Title: Trypanosoma cruzi Tc00.1047053506797.110, Uncharacterized protein

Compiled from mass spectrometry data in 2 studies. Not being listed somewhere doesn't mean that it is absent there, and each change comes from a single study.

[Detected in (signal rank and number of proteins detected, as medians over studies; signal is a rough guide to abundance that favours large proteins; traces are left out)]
- trypomastigotes; #580 of 3400 (1 study)
- epimastigotes; #1800 of 7500 (1 study)

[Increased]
- metacyclic trypomastigotes vs epimastigotes [Trypanosoma cruzi Sylvio X10 metacyclic trypomastigotes purified from culture vs Trypanosoma cruzi Sylvio X10 epimastigotes from axenic culture]: 1.7-fold (n=4)
- cell-derived trypomastigotes vs epimastigotes [Trypanosoma cruzi Sylvio X10 cell culture-derived trypomastigotes from infected H9-C2 cardiomyocyte cultures vs Trypanosoma cruzi Sylvio X10 epimastigotes from axenic culture]: 2.5-fold (n=4)